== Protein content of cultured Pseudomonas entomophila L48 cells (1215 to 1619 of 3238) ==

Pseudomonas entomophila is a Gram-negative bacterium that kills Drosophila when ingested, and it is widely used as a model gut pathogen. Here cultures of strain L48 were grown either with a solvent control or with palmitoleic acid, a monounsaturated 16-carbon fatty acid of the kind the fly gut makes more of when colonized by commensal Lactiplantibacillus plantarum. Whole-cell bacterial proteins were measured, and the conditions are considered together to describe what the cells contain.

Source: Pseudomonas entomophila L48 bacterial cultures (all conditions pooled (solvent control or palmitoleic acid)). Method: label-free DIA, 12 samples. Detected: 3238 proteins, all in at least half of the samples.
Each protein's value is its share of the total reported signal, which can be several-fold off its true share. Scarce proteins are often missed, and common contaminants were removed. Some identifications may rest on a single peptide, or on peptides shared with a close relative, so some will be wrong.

1215. Dihydrofolate synthase/folylpolyglutamate synthase (folC): 60 ppm
1216. DUF2170 family protein (PSEEN1819): 59 ppm
1217. Uncharacterized protein (PSEEN3149): 59 ppm
1218. cyclic-guanylate-specific phosphodiesterase (PSEEN1648): 59 ppm
1219. dTDP-4-dehydrorhamnose 3,5-epimerase (rmlC): 59 ppm
1220. GTP cyclohydrolase 1 type 2 homolog (PSEEN4520): 59 ppm
1221. Putative sigma-54 dependent response regulator (PSEEN0248): 59 ppm
1222. YrdC-like domain-containing protein (PSEEN3903): 59 ppm
1223. serine O-acetyltransferase (cysE): 59 ppm
1224. Putative amidase family protein (PSEEN2156): 59 ppm
1225. Homogentisate 1,2-dioxygenase (hmgA): 59 ppm
1226. Acyl-CoA dehydrogenase (PSEEN1138): 59 ppm
1227. Putative hydrolase, carbon-nitrogen hydrolase family (PSEEN1080): 59 ppm
1228. Membrane-bound lytic murein transglycosylase (PSEEN4817): 59 ppm
1229. Putative exopolysaccharide transport protein (PSEEN2947): 59 ppm
1230. Putative peptidase, S49 family (PSEEN2271): 59 ppm
1231. Octanoyltransferase (lipB): 59 ppm
1232. Putative membrane protein Alg44-like (PSEEN3455): 59 ppm
1233. Pyrroloquinoline-quinone synthase (pqqC): 59 ppm
1234. DNA-binding transcriptional regulator NtrC (ntrC): 59 ppm
1235. Threonylcarbamoyl-AMP synthase (tsaC): 59 ppm
1236. Acyltransferase (PSEEN2444): 59 ppm
1237. Stress-induced protein (PSEEN3087): 58 ppm
1238. Putative oxidoreductase putative D-amino acid dehydrogenase (PSEEN5419): 58 ppm
1239. Glutamate synthase (gltD): 58 ppm
1240. Putative ion mechanosensitive channel (PSEEN0846): 58 ppm
1241. Putative transcriptional regulator, TetR family (PSEEN1675): 58 ppm
1242. Ubiquinol--cytochrome c reductase, cytochrome c1 (petC): 58 ppm
1243. Ribosomal RNA small subunit methyltransferase E (PSEEN5081): 58 ppm
1244. Glutamate-aspartate ABC transporter, ATP-binding protein (gltL): 58 ppm
1245. SsrA-binding protein (smpB): 58 ppm
1246. Response regulator (PSEEN1770): 58 ppm
1247. CBS domain-containing protein (PSEEN0171): 57 ppm
1248. Putative Dyp-type peroxidase (PSEEN2815): 57 ppm
1249. Phosphate-specific transport system accessory protein PhoU (phoU): 57 ppm
1250. Putative transcriptional regulator, LysR family (PSEEN0680): 57 ppm
1251. Putative alcohol dehydrogenase, zinc-containing (PSEEN1432): 57 ppm
1252. Putative glycine betaine-binding protein (PSEEN0033): 57 ppm
1253. Ferric siderophore transport system, periplasmic binding protein TonB (tonB): 57 ppm
1254. Putative transcriptional regulator, RpiR family (PSEEN2668): 57 ppm
1255. Putative lipoprotein Lppl (PSEEN5364): 57 ppm
1256. SCO family protein (PSEEN3378): 57 ppm
1257. Putative amino acid ABC transporter, periplasmic amino acid-binding protein (PSEEN0207): 57 ppm
1258. Penicillin-binding protein 1B (mrcB): 57 ppm
1259. Oxygen-insensitive NADPH nitroreductase (nfsB): 56 ppm
1260. Ribosomal protein uL3 glutamine methyltransferase (prmB): 56 ppm
1261. Phosphatidylglycerol--prolipoprotein diacylglyceryl transferase (lgt): 56 ppm
1262. 23S rRNA (guanosine-2'-O-)-methyltransferase RlmB (rlmB): 56 ppm
1263. Putative amino acid ABC transporter, ATP-binding protein (PSEEN0205): 56 ppm
1264. Ribose-5-phosphate isomerase A (rpiA): 56 ppm
1265. D-lactate dehydrogenase (cytochrome) (PSEEN0766): 56 ppm
1266. NfeD-like C-terminal domain-containing protein (PSEEN4877): 56 ppm
1267. Putative lipoprotein (PSEEN4238): 56 ppm
1268. Holliday junction branch migration complex subunit RuvA (ruvA): 56 ppm
1269. Bacterioferritin (bfrA): 56 ppm
1270. ATP-dependent RNA helicase (dbpA): 56 ppm
1271. Sec-independent protein translocase protein TatA (tatA-2): 56 ppm
1272. Probable ATP-binding protein YheS (PSEEN0163): 56 ppm
1273. NAD-dependent aldehyde dehydrogenase (PSEEN2978): 56 ppm
1274. Putative heptose kinase WapQ (PSEEN5138): 56 ppm
1275. Ribosomal RNA large subunit methyltransferase E (rlmE): 56 ppm
1276. tRNA (cytidine/uridine-2'-O-)-methyltransferase TrmJ (trmJ): 56 ppm
1277. Luciferase-like monooxygenase (PSEEN0043): 56 ppm
1278. Thiol:disulfide interchange protein (dsbC): 56 ppm
1279. Ribosomal RNA large subunit methyltransferase J (rlmJ): 55 ppm
1280. Putative ATPase, ParA family protein (PSEEN3789): 55 ppm
1281. Putative transcriptional regulator, RpiR family (PSEEN5499): 55 ppm
1282. C4-dicarboxylate transport sensor protein DctB (PSEEN1189): 55 ppm
1283. Putative glutathione S-transferase (PSEEN1519): 55 ppm
1284. VWFA domain-containing protein (PSEEN1726): 55 ppm
1285. Putative ABC transporter, permease/ATP-binding protein (PSEEN2497): 55 ppm
1286. Putative muramoyltetrapeptide carboxypeptidase (PSEEN4818): 55 ppm
1287. tRNA modification GTPase MnmE (mnmE): 55 ppm
1288. Semialdehyde dehydrogenase NAD-binding domain-containing protein (PSEEN4841): 55 ppm
1289. Putrescine transport system permease protein PotI (potI): 55 ppm
1290. Lipopolysaccharide core heptose(I) kinase (rfaP): 55 ppm
1291. Putative metalloprotease, M16 family (PSEEN0100): 55 ppm
1292. Putative acetyltransferase, GNAT family (PSEEN2077): 54 ppm
1293. Putative multidrug RND transporter, membrane fusion protein (PSEEN4758): 54 ppm
1294. Putative inner membrane protein AmpE (PSEEN0928): 54 ppm
1295. Putative SAM-dependent methyltransferase (PSEEN0258): 54 ppm
1296. Erythronate-4-phosphate dehydrogenase (pdxB): 54 ppm
1297. Pilin assembly protein (PSEEN1263): 54 ppm
1298. DUF2069 domain-containing protein (PSEEN1352): 54 ppm
1299. Putative transcriptional regulator, MerR family (PSEEN1970): 54 ppm
1300. Putative Patatin-like phospholipase (PSEEN1873): 54 ppm
1301. L-aspartate oxidase (nadB): 54 ppm
1302. DUF2167 domain-containing protein (PSEEN0871): 54 ppm
1303. YcaO domain-containing protein (PSEEN3294): 54 ppm
1304. TIGR01777 family protein (PSEEN0885): 54 ppm
1305. 23S rRNA (uracil(1939)-C(5))-methyltransferase RlmD (rlmD): 53 ppm
1306. Release factor glutamine methyltransferase (hemK): 53 ppm
1307. Putative CAIB/BAIF family protein (PSEEN4246): 53 ppm
1308. Uncharacterized protein (PSEEN4463): 53 ppm
1309. DUF1842 domain-containing protein (PSEEN2905): 53 ppm
1310. ImpA N-terminal domain-containing protein (PSEEN0522): 53 ppm
1311. Peptidase C39 family protein (PSEEN2163): 53 ppm
1312. Putative glycosyl transferase (PSEEN4995): 53 ppm
1313. Putative oxidoreductase, iron-sulfur-binding (PSEEN5329): 53 ppm
1314. Uncharacterized oxidoreductase YghA (PSEEN2760): 53 ppm
1315. Putative transporter, MotA/TolQ/ExbB proton channel family protein (PSEEN1601): 52 ppm
1316. Sulfate/thiosulfate import ABC transporter, ATP-binding protein (cysA): 52 ppm
1317. Lipoprotein (PSEEN3773): 52 ppm
1318. Cytidylate kinase (cmk): 52 ppm
1319. Transcriptional repressor NrdR (nrdR): 52 ppm
1320. DUF481 domain-containing protein (PSEEN4464): 52 ppm
1321. Efflux pump membrane transporter (mexF): 52 ppm
1322. Adenosine 5'-phosphosulfate reductase (cysH): 52 ppm
1323. Protein FdhE homolog (fdhE): 52 ppm
1324. Putative diguanylate cyclase (GGDEF domain) (PSEEN2246): 52 ppm
1325. Flagellar motor protein MotB (motB): 52 ppm
1326. Putative Sodium/alanine symporter (PSEEN0571): 52 ppm
1327. Glutamate/aspartate ABC transporter, permease protein (gltJ): 52 ppm
1328. mannuronan 5-epimerase (algG): 52 ppm
1329. Acyl-CoA thioesterase 2 (tesB): 51 ppm
1330. Large ribosomal RNA subunit accumulation protein YceD (PSEEN1614): 51 ppm
1331. Membrane fusion protein (MFP) family protein (aprE): 51 ppm
1332. Alginate biosynthesis protein Alg44 (alg44): 51 ppm
1333. Serine/threonine protein kinase (PSEEN5137): 51 ppm
1334. Enoyl-CoA hydratase, R-specific (phaJ1): 51 ppm
1335. Putative long-chain acyl-CoA thioester hydrolase (PSEEN4256): 51 ppm
1336. Putative drug resistance transporter, EmrB/QacA family (PSEEN1637): 51 ppm, found in 7 of 12
1337. thioredoxin-dependent peroxiredoxin (PSEEN4067): 51 ppm
1338. Putative DNA-binding response regulator, LuxR family (PSEEN2425): 51 ppm
1339. Putative transcriptional regulator, MarR family (PSEEN3921): 51 ppm
1340. N-acetylmuramic acid 6-phosphate phosphatase (PSEEN1483): 51 ppm
1341. Uncharacterized protein (PSEEN2114): 51 ppm
1342. Glutaredoxin (PSEEN1203): 51 ppm
1343. Lipoprotein releasing system transmembrane protein LolC (PSEEN3708): 50 ppm
1344. Putative tryptophan repressor binding protein WrbA (PSEEN1353): 50 ppm
1345. Uncharacterized protein (PSEEN2724): 50 ppm
1346. Lipoprotein (PSEEN1294): 50 ppm
1347. DUF1173 family protein (PSEEN2958): 50 ppm
1348. Beta-monoglucosyldiacylglycerol synthase (PSEEN4231): 50 ppm
1349. Ferrochelatase (hemH): 50 ppm
1350. Putative amidohydrolase, carbon-nitrogen family (PSEEN0400): 50 ppm
1351. Restriction endonuclease type IV Mrr domain-containing protein (PSEEN0755): 50 ppm
1352. Putative protease C56 (PSEEN1143): 50 ppm
1353. Putative two-component response regulator (PSEEN2403): 50 ppm
1354. UPF0149 protein PSEEN5316 (PSEEN5316): 50 ppm
1355. Putative gamma-aminobutyrate permease GabP-like (PSEEN2395): 50 ppm
1356. Putative aerotaxis receptor (PSEEN3758): 50 ppm
1357. Putative transcriptional regulator (PSEEN2066): 50 ppm
1358. Putative ATP-dependent protease La domain protein (PSEEN4834): 50 ppm
1359. Uncharacterized protein (PSEEN2661): 50 ppm
1360. Putative thioesterase (PSEEN0236): 49 ppm
1361. Putative fumarylacetoacetate (FAA) hydrolase (PSEEN5246): 49 ppm
1362. Putative transcriptional regulator, GntR family (PSEEN2654): 49 ppm
1363. NAD-capped RNA hydrolase NudC (nudC): 49 ppm
1364. S-adenosylmethionine:tRNA ribosyltransferase-isomerase (queA): 49 ppm
1365. Molybdopterin molybdenumtransferase (moeA): 49 ppm
1366. Putative non ribosomal peptide synthetase BasB (PSEEN2500): 49 ppm
1367. Exodeoxyribonuclease I (sbcB): 49 ppm
1368. 2-dehydropantoate 2-reductase (PSEEN1893): 49 ppm
1369. Putative efflux outer membrane protein (PSEEN0747): 49 ppm
1370. Ribonuclease D (rnd): 49 ppm
1371. Putative non-ribosomal peptide synthetase (PSEEN3332): 49 ppm
1372. Putative inosine-uridine preferring nucleoside hydrolase (PSEEN1958): 49 ppm
1373. Protein-L-isoaspartate O-methyltransferase (pcm): 48 ppm
1374. Inhibitor of protease aprA (aprI): 48 ppm
1375. Protein ApaG (apaG): 48 ppm
1376. Putative non-ribosomal peptide synthetase (PSEEN2716): 48 ppm
1377. Cold shock-like protein CspD (cspD): 48 ppm
1378. Uncharacterized protein (PSEEN4791): 48 ppm
1379. Uncharacterized protein (PSEEN3955): 48 ppm
1380. Formate dehydrogenase-N major subunit, anaerobic selenopeptide (fdnG): 48 ppm
1381. Putative cytochrome P450 (PSEEN5529): 48 ppm
1382. Putative aminoglycoside aminotranferase (PSEEN2268): 48 ppm
1383. tRNA-cytidine(32) 2-sulfurtransferase (ttcA): 48 ppm
1384. Oligoribonuclease (orn): 48 ppm
1385. Bacterial bifunctional deaminase-reductase C-terminal domain-containing protein (PSEEN4676): 48 ppm
1386. Selenide, water dikinase (selD): 48 ppm
1387. Cell shape-determining protein MreC (mreC): 48 ppm
1388. NAD kinase (nadK): 48 ppm
1389. Putative aldehyde dehydrogenase (PSEEN1238): 48 ppm
1390. Inorganic pyrophosphatase (ppa): 48 ppm
1391. Sigma factor algU negative regulatory protein MucA (mucA): 47 ppm
1392. Putative ferredoxin-dependent glutamate synthase (PSEEN1180): 47 ppm
1393. Putative glycine betaine/carnitine/choline ABC transporter, permease protein (PSEEN1041): 47 ppm
1394. Ribosomal protein uS12 methylthiotransferase RimO (rimO): 47 ppm
1395. Putative sigma-54 dependent transcriptional regulator (PSEEN0529): 47 ppm
1396. Glutamate dehydrogenase (gdhA): 47 ppm
1397. Ribosomal RNA small subunit methyltransferase I (rsmI): 47 ppm
1398. Alkaline protease (AprA) secretion protein aprD (aprD): 47 ppm
1399. Putative lipoprotein (PSEEN4106): 47 ppm
1400. Putative heat-shock protein, Hsp70 family (PSEEN4897): 46 ppm
1401. Poly(3-hydroxyalkanoate) depolymerase (phaZ): 46 ppm
1402. Formate dehydrogenase iron-sulfur subunit (fdnH): 46 ppm
1403. Putative ABC transporter, permease/ATP-binding protein (PSEEN2498): 46 ppm
1404. Uncharacterized protein (PSEEN3321): 46 ppm
1405. 30S ribosomal protein S3 (PSEEN1278): 46 ppm
1406. Putative ribose operon repressor RbsR (PSEEN1955): 46 ppm
1407. PasA protein (PSEEN3724): 46 ppm
1408. Putative transcriptional regulator, Cro/CI family (PSEEN0572): 46 ppm
1409. Putative multidrug efflux outer membrane protein, RND family (PSEEN4756): 46 ppm
1410. Dihydrolipoyl dehydrogenase (lpdV): 46 ppm
1411. Serine hydroxymethyltransferase (glyA-3): 46 ppm
1412. DNA polymerase III subunit alpha (dnaE): 46 ppm
1413. Putative prolyl oligopeptidase (PSEEN0393): 46 ppm
1414. Putative transcriptional regulator, TetR family (PSEEN1256): 46 ppm
1415. Imidazole glycerol phosphate synthase subunit HisH (hisH): 46 ppm
1416. Putative potassium efflux system protein (PSEEN0370): 46 ppm
1417. Putative oxidase (PSEEN1531): 46 ppm
1418. Putative transcriptional regulator, RipR family (PSEEN3285): 45 ppm
1419. ASCH domain-containing protein (PSEEN4662): 45 ppm
1420. ATPase dynein-related AAA domain-containing protein (PSEEN3305): 45 ppm
1421. PA1123-like domain-containing protein (PSEEN1306): 45 ppm
1422. Putative acyltransferase (PSEEN1408): 45 ppm
1423. LPS export ABC transporter permease LptG (PSEEN4441): 45 ppm
1424. GAF domain-containing protein (PSEEN1591): 45 ppm
1425. Lipoprotein releasing system transmembrane protein LolE (PSEEN3706): 45 ppm
1426. Deoxyguanosinetriphosphate triphosphohydrolase (DGTPase) (DGTP triphosphohydrolase) (dgt): 45 ppm
1427. Putative 5-methyltetrahydropteroyltriglutamate-homocysteine methyltransferase (PSEEN2747): 45 ppm
1428. Succinylglutamate desuccinylase/Aspartoacylase catalytic domain-containing protein (PSEEN1225): 45 ppm
1429. HTH-type transcriptional regulator BetI (betI): 45 ppm
1430. OsmC family protein (PSEEN0452): 45 ppm
1431. Putative 3-ketoacyl-CoA thiolase (PSEEN2543): 45 ppm
1432. Dihydrolipoyl dehydrogenase (lpd3): 45 ppm
1433. Putative metal ion transporter CmaX protein (PSEEN1745): 45 ppm
1434. hydroxymethylglutaryl-CoA lyase (mvaB): 45 ppm
1435. Glutathione peroxidase (gpo): 44 ppm
1436. Acyl-CoA thioesterase (PSEEN1645): 44 ppm
1437. Putative unspecific monooxygenase (PSEEN2155): 44 ppm
1438. Putative chemotaxis transducer (PSEEN2784): 44 ppm
1439. Glycerol-3-phosphate transporter (glpT): 44 ppm
1440. Putative acyl-CoA dehydrogenase (PSEEN3343): 44 ppm
1441. Basal-body rod modification protein FlgD (flgD): 44 ppm
1442. Ribosomal RNA small subunit methyltransferase G (rsmG): 44 ppm
1443. Putative amino acid ABC transporter, periplasmic amino acid-binding protein (PSEEN5087): 44 ppm
1444. Lipoprotein (PSEEN2680): 44 ppm
1445. 3'(2'),5'-bisphosphate nucleotidase CysQ (cysQ): 44 ppm
1446. 2-methylaconitate cis-trans isomerase PrpF (PSEEN1906): 44 ppm
1447. Putative drug resistance transporter, EmrB/QacA family (PSEEN4357): 44 ppm
1448. Uncharacterized protein (PSEEN1589): 44 ppm
1449. aconitate hydratase (PSEEN1905): 44 ppm
1450. 3-oxoadipate enol-lactonase II (Beta-ketoadipate enol-lactone hydrolase II) (pcaD): 44 ppm
1451. DUF2066 domain-containing protein (PSEEN1371): 44 ppm
1452. Membrane-bound lytic murein transglycosylase B (mltB): 44 ppm
1453. Putative dihydrodipicolinate synthase (PSEEN2380): 44 ppm
1454. Uncharacterized protein (PSEEN3586): 44 ppm
1455. Putative acyl-CoA dehydrogenase (AidB) (PSEEN4800): 43 ppm
1456. Putative ABC transporter, ATP-binding protein (PSEEN1200): 43 ppm
1457. Protein YjdM (phnA): 43 ppm
1458. Putative DNA-binding response regulator TctD (PSEEN4303): 43 ppm
1459. Putative bacteriophage receptor protein NfrB (PSEEN2964): 43 ppm
1460. Putative sigma-54 dependent response regulator (PSEEN4341): 43 ppm
1461. Protein tas (PSEEN4508): 43 ppm
1462. Molybdenum cofactor biosynthesis protein B (moaB-1): 43 ppm
1463. Nucleoid-associated protein PSEEN4449 (PSEEN4449): 43 ppm
1464. Putative transporter, MFS family (PSEEN4019): 43 ppm
1465. Cytochrome c oxidase, cbb3-type, CcoQ subunit (ccoQ-1): 43 ppm
1466. HTH-type transcriptional regulator MetR (PSEEN1184): 43 ppm
1467. Glycerate kinase (PSEEN2878): 43 ppm
1468. Glutamyl-tRNA reductase (hemA): 43 ppm
1469. Putative CDP-alcohol phosphatidyltransferase (PSEEN0710): 43 ppm
1470. ATP-dependent DNA helicase Rep (rep): 43 ppm
1471. CHAD domain-containing protein (PSEEN1875): 42 ppm
1472. Putative DNA-binding response regulator (PSEEN2757): 42 ppm
1473. 4-hydroxythreonine-4-phosphate dehydrogenase (pdxA): 42 ppm
1474. 3-deoxy-D-manno-octulosonate 8-phosphate phosphatase KdsC (PSEEN1097): 42 ppm
1475. Flagellar biosynthetic protein FliP (fliP): 42 ppm
1476. 2-octaprenyl-6-methoxyphynol hydroxylase, FAD/NAD(P)-binding (ubiH): 42 ppm
1477. N-acetyltransferase (PSEEN4663): 42 ppm
1478. Alginate biosynthesis AlgK (algK): 42 ppm
1479. Lipopolysaccharide export system protein LptC (lptC): 42 ppm
1480. Putative transcriptional regulator, LysR family (PSEEN5481): 42 ppm
1481. Efflux pump membrane transporter (PSEEN2971): 42 ppm
1482. Putative beta-lactamase (PSEEN1275): 42 ppm
1483. Putative heat-shock protein DnaJ-like (PSEEN1413): 42 ppm
1484. 3-oxoadipate CoA-transferase (lpsJ): 42 ppm
1485. Putative NAD-dependent epimerase/dehydratase family protein (PSEEN0575): 42 ppm
1486. Putative threonine dehydratase (PSEEN3999): 42 ppm
1487. Chaperone protein HscC (hscC): 41 ppm
1488. Glycine cleavage system transcriptional repressor (PSEEN5126): 41 ppm
1489. Putative copper-transporting P-type ATPase CcoI (PSEEN1796): 41 ppm
1490. Ribonuclease Z (rnz): 41 ppm
1491. Flagellum-specific ATP synthase (fliI): 41 ppm
1492. Glucosyltransferase I (rfaG): 41 ppm
1493. NADH-quinone oxidoreductase subunit L (nuoL): 41 ppm
1494. Tryptophan 2-monooxygenase (PSEEN2116): 41 ppm
1495. alcohol dehydrogenase (NADP(+)) (PSEEN2684): 41 ppm
1496. Putative glutamine amidotransferase, class I (PSEEN1544): 41 ppm
1497. Putative pyridine nucleotide-disulphide oxidoreductase (PSEEN2040): 41 ppm
1498. (S)-ureidoglycine aminohydrolase cupin domain-containing protein (PSEEN5425): 41 ppm
1499. Uncharacterized protein (PSEEN5204): 41 ppm
1500. Putative carbamoyl-phosphate synthase L chain, ATP-binding (PSEEN0256): 41 ppm
1501. N-acetylmuramoyl-L-alanine amidase (PSEEN0084): 41 ppm
1502. Glycosyltransferase 61 catalytic domain-containing protein (PSEEN2951): 41 ppm
1503. DUF3375 domain-containing protein (PSEEN0833): 41 ppm
1504. Xenobiotic reductase A (xenA): 41 ppm
1505. Glutaredoxin domain-containing protein (PSEEN1520): 41 ppm
1506. Putative glutamine transport system permease protein GlnP (PSEEN5086): 41 ppm
1507. tRNA threonylcarbamoyladenosine biosynthesis protein TsaB (PSEEN1266): 40 ppm
1508. Acetyl-coenzyme A synthetase (acs-1): 40 ppm
1509. Malto-oligosyltrehalose trehalohydrolase (PSEEN2053): 40 ppm
1510. Zinc import ATP-binding protein ZnuC (znuC): 40 ppm
1511. Trk system potassium uptake protein TrkA (trkA): 40 ppm
1512. Histidinol-phosphatase (PSEEN1433): 40 ppm
1513. Toluene tolerance protein Ttg8 (PSEEN4989): 40 ppm
1514. Putative L-carnitine dehydratase/bile acid-inducible protein F (PSEEN0121): 40 ppm
1515. Long-chain-fatty-acid--CoA ligase (fadD2): 40 ppm
1516. Imidazoleglycerol-phosphate dehydratase (hisB): 40 ppm
1517. DUF1127 domain-containing protein (PSEEN5420): 40 ppm
1518. Glycerol-3-phosphate regulon repressor (glpR): 40 ppm
1519. Putative response regulator (PSEEN2969): 40 ppm
1520. dTDP-glucose 4,6-dehydratase (rmlB-2): 40 ppm
1521. Sulfate transport system permease protein CysT (cysT): 40 ppm
1522. Uncharacterized protein (PSEEN1373): 40 ppm
1523. Outer membrane protein oprM (oprM): 40 ppm
1524. Putative transcriptional regulator, LacI family (PSEEN2422): 40 ppm
1525. Putative lipopolysaccharide biosynthesis sugar transferase (PSEEN2452): 40 ppm
1526. DNA repair protein RadA (radA): 40 ppm
1527. Thiopurine S-methyltransferase (tpm): 40 ppm
1528. protein-tyrosine-phosphatase (PSEEN1606): 39 ppm
1529. Putative hydrolase, HAD family (PSEEN0048): 39 ppm
1530. histidine kinase (PSEEN3403): 39 ppm
1531. DUF4442 domain-containing protein (PSEEN5313): 39 ppm
1532. Putative transporter, MFS family (PSEEN2545): 39 ppm
1533. Uncharacterized protein (PSEEN4714): 39 ppm
1534. DUF6531 domain-containing protein (PSEEN0863): 39 ppm
1535. Uncharacterized protein (PSEEN3476): 39 ppm
1536. Putative D-methionine ABC transporter MetI, membrane protein (PSEEN0067): 39 ppm
1537. Outer-membrane lipoprotein LolB (lolB): 39 ppm
1538. Putative oxidoreductase, aldo/keto reductase family (PSEEN4984): 39 ppm
1539. Molybdopterin-synthase adenylyltransferase (moeB): 39 ppm
1540. Acetyl-CoA hydrolase/transferase C-terminal domain-containing protein (PSEEN5412): 39 ppm
1541. RNA polymerase sigma factor FliA (fliA): 39 ppm
1542. Putative transferase family protein (PSEEN4268): 39 ppm
1543. Pyruvate dehydrogenase E1 component (mdeB): 39 ppm
1544. Putative glycine betaine/carnitine/choline ABC transporter, permease protein (PSEEN1043): 39 ppm
1545. Ribonuclease H (rnhA): 39 ppm
1546. DUF1883 domain-containing protein (PSEEN2289): 38 ppm
1547. Putative methyl-accepting chemotaxis transducer (PSEEN1878): 38 ppm
1548. Adenine deaminase (PSEEN0674): 38 ppm
1549. Putative hydrolase, isochorismatase family (PSEEN5392): 38 ppm
1550. Putative shikimate 5-dehydrogenase (PSEEN3214): 38 ppm
1551. DUF2242 domain-containing protein (PSEEN1700): 38 ppm
1552. Ornithine cyclodeaminase, mu-crystallin homolog (PSEEN5012): 38 ppm
1553. hydroxymethylpyrimidine kinase (thiD): 38 ppm
1554. Putative glycosyltransferase (Group 1) (PSEEN1503): 38 ppm
1555. Putative oxidoreductase, FAD-binding (PSEEN4683): 38 ppm
1556. Putative osmotically-inducible lipoprotein OsmE (PSEEN4904): 38 ppm
1557. Putative transporter, MFS superfamily (PSEEN0520): 38 ppm
1558. Malonyl-[acyl-carrier protein] O-methyltransferase (bioC): 38 ppm
1559. Uncharacterized protein (PSEEN3477): 38 ppm
1560. DUF218 domain-containing protein (PSEEN4811): 38 ppm
1561. Phosphatidylcholine-hydrolyzing phospholipase C (PSEEN1065): 37 ppm
1562. Pirin family protein (PSEEN3626): 37 ppm
1563. L-threonine dehydratase (ilvA-1): 37 ppm
1564. Putative outer membrane protein (PSEEN2676): 37 ppm
1565. tRNA U34 carboxymethyltransferase (cmoB): 37 ppm
1566. Toluene-tolerance protein Ttg2F (ttgF): 37 ppm
1567. Putative transcriptional regulator, AsnC family (PSEEN1662): 37 ppm
1568. Flavin prenyltransferase UbiX (ubiX): 37 ppm
1569. Triosephosphate isomerase (tpiA): 37 ppm
1570. Apolipoprotein N-acyltransferase (lnt): 37 ppm
1571. DJ-1/PfpI domain-containing protein (PSEEN3053): 37 ppm
1572. 1,6-anhydro-N-acetylmuramyl-L-alanine amidase AmpD (ampD): 37 ppm
1573. Putative glutathione S-transferase (PSEEN3019): 37 ppm
1574. Nucleoside triphosphate pyrophosphohydrolase (PSEEN1365): 37 ppm
1575. Endolytic peptidoglycan transglycosylase RlpA (rlpA): 37 ppm
1576. Phospholipid/glycerol acyltransferase domain-containing protein (PSEEN0898): 37 ppm
1577. Transcriptional regulator AlgQ (algQ): 37 ppm
1578. Putative 5-carboxymethyl-2-hydroxymuconate delta isomerase (PSEEN4037): 37 ppm
1579. Miniconductance mechanosensitive channel YbdG (PSEEN3952): 37 ppm
1580. Bis(5'-nucleosyl)-tetraphosphatase, symmetrical (apaH): 36 ppm
1581. Putative oxidoreductase, short-chain dehydrogenase/reductase family (PSEEN1301): 36 ppm
1582. Iron-sulfur cluster assembly transcription factor IscR (iscR): 36 ppm
1583. Secreted protein (PSEEN1962): 36 ppm
1584. Zinc finger/thioredoxin putative domain-containing protein (PSEEN4860): 36 ppm
1585. GNAT family N-acetyltransferase (PSEEN2309): 36 ppm
1586. Nuclease SbcCD subunit D (sbcD): 36 ppm
1587. 5-formyltetrahydrofolate cyclo-ligase (PSEEN5319): 36 ppm
1588. Cytokinin riboside 5'-monophosphate phosphoribohydrolase (PSEEN4924): 36 ppm
1589. Putative carboxymuconolactone decarboxylase (PSEEN2135): 36 ppm
1590. Putative hydrolase, alpha/beta fold family (PSEEN1743): 36 ppm
1591. GST C-terminal domain-containing protein (PSEEN2218): 36 ppm
1592. ATP-dependent DNA helicase RecQ (PSEEN1997): 36 ppm
1593. Phosphatidic acid phosphatase type 2/haloperoxidase domain-containing protein (PSEEN0232): 36 ppm
1594. 3-sulfinopropanoyl-CoA desulfinase (fadFx): 36 ppm
1595. ADP/GDP-polyphosphate phosphotransferase (PSEEN2681): 36 ppm
1596. Glutamyl-Q tRNA(Asp) synthetase (gluQ): 36 ppm
1597. Flagellar hook protein FlgE (flgE): 36 ppm
1598. tRNA dimethylallyltransferase (miaA): 36 ppm
1599. Ribosome maturation factor RimM (rimM): 36 ppm
1600. LexA repressor (lexA): 36 ppm
1601. Glutamate/aspartate import permease protein GltK (gltK): 36 ppm
1602. VWA domain-containing protein (PSEEN4015): 36 ppm
1603. Flagellar protein (fliO): 36 ppm
1604. Putative transcriptional regulator, LuxR family (PSEEN3335): 36 ppm
1605. Formate dehydrogenase-O, cytochrome B556 (FDO) subunit (fdnI): 36 ppm
1606. Xaa-Pro aminopeptidase (pepP): 35 ppm
1607. M1 family peptidase (PSEEN4030): 35 ppm
1608. Tetratricopeptide repeat protein (PSEEN2727): 35 ppm
1609. Putative dipeptidase (PSEEN5178): 35 ppm
1610. Putative transcriptional regulator, Cro/CI family (PSEEN3451): 35 ppm
1611. Putative methyl-accepting chemotaxis protein (PSEEN0929): 35 ppm
1612. Glycine cleavage system transcriptional repressor (PSEEN4066): 35 ppm
1613. SRPBCC family protein (PSEEN0131): 35 ppm
1614. GNAT family N-acetyltransferase (PSEEN2952): 35 ppm
1615. DUF4274 domain-containing protein (PSEEN2713): 35 ppm
1616. N-acetyltransferase domain-containing protein (PSEEN1890): 35 ppm
1617. Putative D-isomer specific 2-hydroxyacid dehydrogenase (PSEEN4033): 35 ppm
1618. Putative hydrolase, alpha/beta fold family (PSEEN4626): 35 ppm
1619. Putative sensory box-containing diguanylate cyclase (PSEEN1307): 35 ppm